== Chlorocebus sabaeus SOS1 (SOS Ras/Rac guanine nucleotide exchange factor 1) [A0A0D9RIV8] ==

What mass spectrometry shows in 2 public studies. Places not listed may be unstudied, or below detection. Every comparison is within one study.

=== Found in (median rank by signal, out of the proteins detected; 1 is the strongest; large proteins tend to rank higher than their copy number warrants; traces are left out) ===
  Vero E6 cells (Chlorocebus sabaeus with Severe acute respiratory syndrome coronavirus 2); #3500 of 6100 (1 study)
  Vero E6 cells; #3800 of 6100 (1 study)
  COS-7 cells; #5200 of 7900 (1 study)